Title: Slc25a37 – Mitoferrin-1, Rattus norvegicus

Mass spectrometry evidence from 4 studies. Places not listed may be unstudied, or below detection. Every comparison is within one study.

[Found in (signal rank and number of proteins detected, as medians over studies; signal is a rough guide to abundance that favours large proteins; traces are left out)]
- blood [rank 510 of 1400 (1 study)]
- primitive heart tube [rank 3700 of 7100 (1 study)]

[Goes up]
- 1 day of differentiation vs undifferentiated myoblasts, in membrane-enriched fraction of rat L6 myoblast cell line differentiated into myotubes: 2x (n=3)
- 3 days of differentiation vs undifferentiated myoblasts, in membrane-enriched fraction of rat L6 myoblast cell line differentiated into myotubes: 3x (n=3)
- 7-day myotubes vs undifferentiated myoblasts, in membrane-enriched fraction of rat L6 myoblast cell line differentiated into myotubes: 9.1x (n=3)
- iE-DAP (24 h) vs untreated, in rat alveolar macrophage NR8383 cells: quantified only in iE-DAP (n=4)
- iE-DAP with CDX vs iE-DAP alone, in rat alveolar macrophage NR8383 cells: 1.8x (n=4)